## ftr, Formylmethanofuran--tetrahydromethanopterin formyltransferase, Methanococcus maripaludis

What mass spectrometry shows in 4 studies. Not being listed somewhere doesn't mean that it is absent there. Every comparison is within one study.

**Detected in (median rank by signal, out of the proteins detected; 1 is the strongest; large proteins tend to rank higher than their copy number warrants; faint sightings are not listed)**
• cultured cells [#44 of 710 (4 studies, 19 to 62)]
• cultured cells (Methanococcus maripaludis with Desulfovibrio vulgaris) [#150 of 3000 (1 study)]

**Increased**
• HR2 coculture sample 300 vs ancestral coculture, in syntrophic coculture of Methanococcus maripaludis and Desulfovibrio vulgaris: 1.5x (n=5)